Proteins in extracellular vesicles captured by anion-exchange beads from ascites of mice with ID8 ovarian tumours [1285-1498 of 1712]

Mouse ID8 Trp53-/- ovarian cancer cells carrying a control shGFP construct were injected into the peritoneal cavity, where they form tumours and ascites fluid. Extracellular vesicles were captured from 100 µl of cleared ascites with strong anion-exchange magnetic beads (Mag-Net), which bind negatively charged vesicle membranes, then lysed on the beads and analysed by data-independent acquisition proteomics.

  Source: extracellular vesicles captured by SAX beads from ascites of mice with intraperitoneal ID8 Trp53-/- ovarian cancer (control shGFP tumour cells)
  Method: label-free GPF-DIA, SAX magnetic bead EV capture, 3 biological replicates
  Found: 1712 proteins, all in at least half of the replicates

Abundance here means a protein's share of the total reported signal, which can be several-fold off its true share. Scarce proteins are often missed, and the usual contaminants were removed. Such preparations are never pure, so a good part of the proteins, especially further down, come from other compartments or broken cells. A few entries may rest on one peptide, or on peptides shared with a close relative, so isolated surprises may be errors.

1285. Arhgap45 – Rho GTPase-activating protein 45 [14 ppm]
1286. Ptpn6 – Tyrosine-protein phosphatase non-receptor type 6 [14 ppm]
1287. Fst – Follistatin [14 ppm, detected in 2 of 3]
1288. Aplp1 – Amyloid beta precursor like protein 1 [14 ppm]
1289. Tsr1 – Pre-rRNA-processing protein TSR1 homolog [14 ppm, detected in 2 of 3]
1290. Pigr – Polymeric immunoglobulin receptor [14 ppm, detected in 2 of 3]
1291. Naxe – NAD(P)H-hydrate epimerase [14 ppm, detected in 2 of 3]
1292. Dstn – Destrin [14 ppm]
1293. Smarce1 – SWI/SNF-related matrix-associated actin-dependent regulator of chromatin subfamily E member 1 [14 ppm]
1294. Lama3 – Laminin subunit alpha-3 [13 ppm]
1295. Kiaa1549 – UPF0606 protein KIAA1549 [13 ppm]
1296. Itga5 – Integrin alpha-5 [13 ppm, detected in 2 of 3]
1297. Pglyrp2 – N-acetylmuramoyl-L-alanine amidase [13 ppm, detected in 2 of 3]
1298. Ptbp1 – Polypyrimidine tract-binding protein 1 [13 ppm, detected in 2 of 3]
1299. Gss – Glutathione synthetase [13 ppm]
1300. Chil3 – Chitinase-like protein 3 [13 ppm, detected in 2 of 3]
1301. Sncg – Gamma-synuclein [13 ppm]
1302. Ppp1r2 – Protein phosphatase inhibitor 2 [13 ppm, detected in 2 of 3]
1303. Msh6 – DNA mismatch repair protein Msh6 [13 ppm]
1304. Skic2 – Superkiller complex protein 2 [13 ppm, detected in 2 of 3]
1305. Ckap5 – Cytoskeleton-associated protein 5 [13 ppm]
1306. Itga2b – Integrin alpha-IIb [13 ppm, detected in 2 of 3]
1307. Supt5h – Transcription elongation factor SPT5 [13 ppm]
1308. Crip1 – Cysteine-rich protein 1 [13 ppm, detected in 2 of 3]
1309. Osbpl11 – Oxysterol-binding protein-related protein 11 [13 ppm, detected in 2 of 3]
1310. Rpl11 – Large ribosomal subunit protein uL5 [13 ppm, detected in 2 of 3]
1311. Sumo1 – Small ubiquitin-related modifier 1 [13 ppm, detected in 2 of 3]
1312. Nmt1 – Glycylpeptide N-tetradecanoyltransferase 1 [13 ppm, detected in 2 of 3]
1313. Pfdn5 – Prefoldin subunit 5 [13 ppm]
1314. Dis3 – Exosome complex exonuclease RRP44 [13 ppm, detected in 2 of 3]
1315. Cnn3 – Calponin-3 [13 ppm, detected in 2 of 3]
1316. Gltpd2 – Glycolipid transfer protein domain-containing protein 2 [13 ppm, detected in 2 of 3]
1317. Srpk1 – SRSF protein kinase 1 [13 ppm, detected in 2 of 3]
1318. Rabl6 – Rab-like protein 6 [13 ppm, detected in 2 of 3]
1319. Sec31a – Protein transport protein Sec31A [13 ppm]
1320. Slc25a5 – ADP/ATP translocase 2 [13 ppm, detected in 2 of 3]
1321. Pfkm – ATP-dependent 6-phosphofructokinase, muscle type [13 ppm, detected in 2 of 3]
1322. Prep – Prolyl endopeptidase [13 ppm]
1323. Fxr1 – RNA-binding protein FXR1 [13 ppm]
1324. Hsph1 – Heat shock protein 105 kDa [13 ppm, detected in 2 of 3]
1325. Pecam1 – Platelet endothelial cell adhesion molecule [13 ppm]
1326. Slc25a3 – Solute carrier family 25 member 3 [13 ppm, detected in 2 of 3]
1327. Xpnpep1 – Xaa-Pro aminopeptidase 1 [12 ppm, detected in 2 of 3]
1328. Afap1l2 – Actin filament-associated protein 1-like 2 [12 ppm, detected in 2 of 3]
1329. Mrc1 – Macrophage mannose receptor 1 [12 ppm, detected in 2 of 3]
1330. Pld4 – 5'-3' exonuclease PLD4 [12 ppm, detected in 2 of 3]
1331. Vwce – von Willebrand factor C and EGF domain-containing protein [12 ppm, detected in 2 of 3]
1332. Rbbp4 – Histone-binding protein RBBP4 [12 ppm]
1333. Rabgap1 – Rab GTPase-activating protein 1 [12 ppm, detected in 2 of 3]
1334. Mlkl – Mixed lineage kinase domain-like protein [12 ppm, detected in 2 of 3]
1335. Msln – Mesothelin [12 ppm, detected in 2 of 3]
1336. Tuba8 – Tubulin alpha-8 chain [12 ppm, detected in 2 of 3]
1337. Triobp – TRIO and F-actin-binding protein [12 ppm]
1338. Hexim1 – Protein HEXIM1 [12 ppm]
1339. Uba7 – Ubiquitin-like modifier-activating enzyme 7 [12 ppm, detected in 2 of 3]
1340. Unc119 – Protein unc-119 homolog A [12 ppm]
1341. Hcfc1 – Host cell factor 1 [12 ppm]
1342. Gtf2f1 – General transcription factor IIF subunit 1 [12 ppm]
1343. Lipc – Hepatic triacylglycerol lipase [12 ppm, detected in 2 of 3]
1344. Dnajb4 – DnaJ homolog subfamily B member 4 [12 ppm]
1345. Ccdc6 – Coiled-coil domain-containing protein 6 [12 ppm, detected in 2 of 3]
1346. St3gal4 – CMP-N-acetylneuraminate-beta-galactosamide-alpha-2,3-sialyltransferase 4 [12 ppm, detected in 2 of 3]
1347. Usp24 – Ubiquitin carboxyl-terminal hydrolase 24 [12 ppm]
1348. Atp6v1b2 – V-type proton ATPase subunit B, brain isoform [12 ppm]
1349. Rrm1 – Ribonucleoside-diphosphate reductase large subunit [11 ppm]
1350. Cdc37 – Hsp90 co-chaperone Cdc37 [11 ppm, detected in 2 of 3]
1351. Ankfy1 – Rabankyrin-5 [11 ppm, detected in 2 of 3]
1352. Prune2 – Protein prune homolog 2 [11 ppm]
1353. Bcam – Basal cell adhesion molecule [11 ppm]
1354. Mgat2 – Alpha-1,6-mannosyl-glycoprotein 2-beta-N-acetylglucosaminyltransferase [11 ppm, detected in 2 of 3]
1355. Aldh16a1 – Aldehyde dehydrogenase family 16 member A1 [11 ppm]
1356. Bysl – Bystin [11 ppm, detected in 2 of 3]
1357. Drap1 – Dr1-associated corepressor [11 ppm, detected in 2 of 3]
1358. Efhd2 – EF-hand domain-containing protein D2 [11 ppm]
1359. Vasp – Vasodilator-stimulated phosphoprotein [11 ppm, detected in 2 of 3]
1360. Slc43a1 – Large neutral amino acids transporter small subunit 3 [11 ppm, detected in 2 of 3]
1361. Ass1 – Argininosuccinate synthase [11 ppm, detected in 2 of 3]
1362. Thy1 – Thy-1 membrane glycoprotein [11 ppm]
1363. Zcchc8 – Zinc finger CCHC domain-containing protein 8 [11 ppm, detected in 2 of 3]
1364. Isyna1 – Inositol-3-phosphate synthase 1 [11 ppm, detected in 2 of 3]
1365. Pklr – Pyruvate kinase PKLR [11 ppm]
1366. Serbp1 – SERPINE1 mRNA-binding protein 1 [11 ppm, detected in 2 of 3]
1367. Ldlr – Low-density lipoprotein receptor [11 ppm, detected in 2 of 3]
1368. Psmd8 – 26S proteasome non-ATPase regulatory subunit 8 [11 ppm, detected in 2 of 3]
1369. Cul4b – Cullin-4B [11 ppm]
1370. Rps23 – Small ribosomal subunit protein uS12 [11 ppm]
1371. Txndc5 – Thioredoxin domain-containing protein 5 [11 ppm, detected in 2 of 3]
1372. Abcg2 – Broad substrate specificity ATP-binding cassette transporter ABCG2 [11 ppm, detected in 2 of 3]
1373. Kank2 – KN motif and ankyrin repeat domain-containing protein 2 [11 ppm]
1374. Ash2l – Set1/Ash2 histone methyltransferase complex subunit ASH2 [11 ppm]
1375. U2surp – U2 snRNP-associated SURP motif-containing protein [11 ppm, detected in 2 of 3]
1376. Frem2 – FRAS1-related extracellular matrix protein 2 [11 ppm, detected in 2 of 3]
1377. Wdr91 – WD repeat-containing protein 91 [11 ppm]
1378. Apoc2 – Apolipoprotein C-II [10 ppm]
1379. Nmt2 – Glycylpeptide N-tetradecanoyltransferase 2 [10 ppm]
1380. Ppp4r3a – Serine/threonine-protein phosphatase 4 regulatory subunit 3A [10 ppm, detected in 2 of 3]
1381. Pycr3 – Pyrroline-5-carboxylate reductase 3 [10 ppm]
1382. Sipa1 – Signal-induced proliferation-associated protein 1 [10 ppm, detected in 2 of 3]
1383. Omd – Osteomodulin [10 ppm, detected in 2 of 3]
1384. Vps36 – Vacuolar protein-sorting-associated protein 36 [10 ppm, detected in 2 of 3]
1385. Pip4k2b – Phosphatidylinositol 5-phosphate 4-kinase type-2 beta [10 ppm]
1386. Sae1 – SUMO-activating enzyme subunit 1 [10 ppm]
1387. Gcn1 – Stalled ribosome sensor GCN1 [10 ppm]
1388. Tbcb – Tubulin-folding cofactor B [10 ppm, detected in 2 of 3]
1389. Rps3a – Small ribosomal subunit protein eS1 [10 ppm, detected in 2 of 3]
1390. Smarcb1 – SWI/SNF-related matrix-associated actin-dependent regulator of chromatin subfamily B member 1 [10 ppm]
1391. Sgta – Small glutamine-rich tetratricopeptide repeat-containing protein alpha [10 ppm, detected in 2 of 3]
1392. Nmi – N-myc-interactor [10 ppm, detected in 2 of 3]
1393. Cul1 – Cullin-1 [10 ppm]
1394. Map1s – Microtubule-associated protein 1S [10 ppm]
1395. Scyl1 – N-terminal kinase-like protein [10 ppm]
1396. Iqgap2 – Ras GTPase-activating-like protein IQGAP2 [9.9 ppm]
1397. Nup93 – Nuclear pore complex protein Nup93 [9.9 ppm, detected in 2 of 3]
1398. Vac14 – Protein VAC14 homolog [9.9 ppm, detected in 2 of 3]
1399. Chmp4b – Charged multivesicular body protein 4b [9.9 ppm, detected in 2 of 3]
1400. Atf6b – Cyclic AMP-dependent transcription factor ATF-6 beta [9.9 ppm]
1401. Polr2a – DNA-directed RNA polymerase II subunit RPB1 [9.8 ppm]
1402. Cat – Catalase [9.8 ppm, detected in 2 of 3]
1403. Rpl21 – Large ribosomal subunit protein eL21 [9.8 ppm, detected in 2 of 3]
1404. G6pdx – Glucose-6-phosphate 1-dehydrogenase X [9.8 ppm]
1405. Cd36 – Platelet glycoprotein 4 [9.7 ppm, detected in 2 of 3]
1406. Umps – Uridine 5'-monophosphate synthase [9.7 ppm]
1407. Tnpo2 – Transportin-2 [9.7 ppm]
1408. Ppp2r2a – Serine/threonine-protein phosphatase 2A 55 kDa regulatory subunit B alpha isoform [9.7 ppm]
1409. Ube2m – NEDD8-conjugating enzyme Ubc12 [9.6 ppm, detected in 2 of 3]
1410. Erp44 – Endoplasmic reticulum resident protein 44 [9.6 ppm]
1411. Ddx39a – ATP-dependent RNA helicase DDX39A [9.6 ppm, detected in 2 of 3]
1412. Hp1bp3 – Heterochromatin protein 1-binding protein 3 [9.6 ppm]
1413. Nrbp1 – Nuclear receptor-binding protein [9.6 ppm]
1414. Col6a5 – Collagen alpha-5(VI) chain [9.5 ppm, detected in 2 of 3]
1415. Fam91a1 – Protein FAM91A1 [9.5 ppm, detected in 2 of 3]
1416. Fbn1 – Fibrillin-1 [9.4 ppm, detected in 2 of 3]
1417. S100a9 – Protein S100-A9 [9.4 ppm]
1418. Capza1 – F-actin-capping protein subunit alpha-1 [9.4 ppm, detected in 2 of 3]
1419. Ecm2 – Extracellular matrix protein 2 [9.3 ppm]
1420. Tbc1d15 – TBC1 domain family member 15 [9.2 ppm]
1421. Fam114a1 – Protein Noxp20 [9.2 ppm, detected in 2 of 3]
1422. Atg3 – Ubiquitin-like-conjugating enzyme ATG3 [9.1 ppm]
1423. Myh4 – Myosin-4 [9.1 ppm, detected in 2 of 3]
1424. Smarcd2 – SWI/SNF-related matrix-associated actin-dependent regulator of chromatin subfamily D member 2 [9.1 ppm, detected in 2 of 3]
1425. Fyb1 – FYN-binding protein 1 [9.1 ppm]
1426. Prps1 – Ribose-phosphate pyrophosphokinase 1 [9 ppm, detected in 2 of 3]
1427. Suco – SUN domain-containing ossification factor [8.9 ppm]
1428. Oxr1 – Oxidation resistance protein 1 [8.9 ppm]
1429. Selplg – P-selectin glycoprotein ligand 1 [8.9 ppm]
1430. Psmd9 – 26S proteasome non-ATPase regulatory subunit 9 [8.8 ppm, detected in 2 of 3]
1431. Smc4 – Structural maintenance of chromosomes protein 4 [8.8 ppm, detected in 2 of 3]
1432. Brcc3 – Lys-63-specific deubiquitinase BRCC36 [8.8 ppm, detected in 2 of 3]
1433. Rpa1 – Replication protein A 70 kDa DNA-binding subunit [8.8 ppm]
1434. Eml4 – Echinoderm microtubule-associated protein-like 4 [8.8 ppm, detected in 2 of 3]
1435. Abr – Active breakpoint cluster region-related protein [8.8 ppm, detected in 2 of 3]
1436. Uap1l1 – UDP-N-acetylhexosamine pyrophosphorylase-like protein 1 [8.8 ppm]
1437. Arap1 – Arf-GAP with Rho-GAP domain, ANK repeat and PH domain-containing protein 1 [8.8 ppm]
1438. Prss35 – Inactive serine protease 35 [8.8 ppm]
1439. Ddx3x – ATP-dependent RNA helicase DDX3X [8.8 ppm]
1440. Ilk – Scaffold protein ILK [8.8 ppm, detected in 2 of 3]
1441. Arf6 – ADP-ribosylation factor 6 [8.7 ppm, detected in 2 of 3]
1442. Bcl2l13 – Bcl-2-like protein 13 [8.7 ppm]
1443. Cd47 – Leukocyte surface antigen CD47 [8.7 ppm, detected in 2 of 3]
1444. Tbcd – Tubulin-specific chaperone D [8.6 ppm]
1445. Tpd52 – Tumor protein D52 [8.6 ppm, detected in 2 of 3]
1446. Anapc4 – Anaphase-promoting complex subunit 4 [8.6 ppm, detected in 2 of 3]
1447. Anxa1 – Annexin A1 [8.5 ppm, detected in 2 of 3]
1448. Hk3 – Hexokinase-3 [8.5 ppm, detected in 2 of 3]
1449. Ppp1r18 – Phostensin [8.5 ppm, detected in 2 of 3]
1450. Akr7a2 – Aflatoxin B1 aldehyde reductase member 2 [8.3 ppm]
1451. Osbpl9 – Oxysterol-binding protein-related protein 9 [8.3 ppm]
1452. Ctsz – Cathepsin Z [8.3 ppm, detected in 2 of 3]
1453. Ppp1r9b – Neurabin-2 [8.2 ppm]
1454. Pkd1 – Polycystin-1 [8.2 ppm]
1455. Ssrp1 – FACT complex subunit SSRP1 [8.1 ppm, detected in 2 of 3]
1456. Steap3 – Metalloreductase STEAP3 [8.1 ppm, detected in 2 of 3]
1457. Kank3 – KN motif and ankyrin repeat domain-containing protein 3 [8.1 ppm, detected in 2 of 3]
1458. Nfkb2 – Nuclear factor NF-kappa-B p100 subunit [8.1 ppm, detected in 2 of 3]
1459. Tubb3 – Tubulin beta-3 chain [8.1 ppm, detected in 2 of 3]
1460. Gmpr – GMP reductase 1 [8.1 ppm]
1461. Ppm1l – Protein phosphatase 1L [8 ppm, detected in 2 of 3]
1462. Mms19 – MMS19 nucleotide excision repair protein homolog [8 ppm, detected in 2 of 3]
1463. Wars1 – Tryptophan--tRNA ligase, cytoplasmic [8 ppm]
1464. Gmds – GDP-mannose 4,6 dehydratase [8 ppm]
1465. Nub1 – NEDD8 ultimate buster 1 [7.9 ppm, detected in 2 of 3]
1466. Ap3d1 – AP-3 complex subunit delta-1 [7.9 ppm]
1467. Uba6 – Ubiquitin-like modifier-activating enzyme 6 [7.8 ppm, detected in 2 of 3]
1468. Smarca5 – SWI/SNF-related matrix-associated actin-dependent regulator of chromatin subfamily A member 5 [7.8 ppm, detected in 2 of 3]
1469. Sart3 – Spliceosome associated factor 3, U4/U6 recycling protein [7.8 ppm]
1470. Hnrnpa0 – Heterogeneous nuclear ribonucleoprotein A0 [7.8 ppm]
1471. Rps25 – Small ribosomal subunit protein eS25 [7.8 ppm, detected in 2 of 3]
1472. Cndp2 – Cytosolic non-specific dipeptidase [7.7 ppm]
1473. Ube4b – Ubiquitin conjugation factor E4 B [7.7 ppm, detected in 2 of 3]
1474. Alg8 – Dolichyl pyrophosphate Glc1Man9GlcNAc2 alpha-1,3-glucosyltransferase [7.7 ppm]
1475. Vsig10 – V-set and immunoglobulin domain-containing protein 10 [7.7 ppm, detected in 2 of 3]
1476. Acsl4 – Long-chain-fatty-acid--CoA ligase 4 [7.7 ppm, detected in 2 of 3]
1477. Rbbp5 – Retinoblastoma-binding protein 5 [7.7 ppm]
1478. Chchd2 – Coiled-coil-helix-coiled-coil-helix domain-containing protein 2 [7.6 ppm, detected in 2 of 3]
1479. Pold3 – DNA polymerase delta subunit 3 [7.6 ppm]
1480. Acbd6 – Acyl-CoA-binding domain-containing protein 6 [7.6 ppm, detected in 2 of 3]
1481. Elavl1 – ELAV-like protein 1 [7.5 ppm, detected in 2 of 3]
1482. Elmo1 – Engulfment and cell motility protein 1 [7.5 ppm, detected in 2 of 3]
1483. Hdac1 – Histone deacetylase 1 [7.5 ppm, detected in 2 of 3]
1484. Chl1 – Neural cell adhesion molecule L1-like protein [7.5 ppm, detected in 2 of 3]
1485. Atp5f1b – ATP synthase F(1) complex catalytic subunit beta, mitochondrial [7.5 ppm, detected in 2 of 3]
1486. Wdr43 – WD repeat-containing protein 43 [7.5 ppm]
1487. Gyg1 – Glycogenin-1 [7.5 ppm, detected in 2 of 3]
1488. Nop14 – Nucleolar protein 14 [7.5 ppm, detected in 2 of 3]
1489. Srpk2 – SRSF protein kinase 2 [7.5 ppm, detected in 2 of 3]
1490. Cdv3 – Protein CDV3 [7.4 ppm]
1491. Pcdh8 – Protocadherin-8 [7.4 ppm, detected in 2 of 3]
1492. Prpsap2 – Phosphoribosyl pyrophosphate synthase-associated protein 2 [7.4 ppm]
1493. Sod3 – Extracellular superoxide dismutase [Cu-Zn] [7.3 ppm, detected in 2 of 3]
1494. Galk2 – N-acetylgalactosamine kinase [7.3 ppm]
1495. Anapc5 – Anaphase-promoting complex subunit 5 [7.3 ppm, detected in 2 of 3]
1496. Ctdp1 – RNA polymerase II subunit A C-terminal domain phosphatase [7.2 ppm]
1497. A2m – Alpha-2-macroglobulin-P [7.2 ppm, detected in 2 of 3]
1498. Cbx5 – Chromobox protein homolog 5 [7.2 ppm]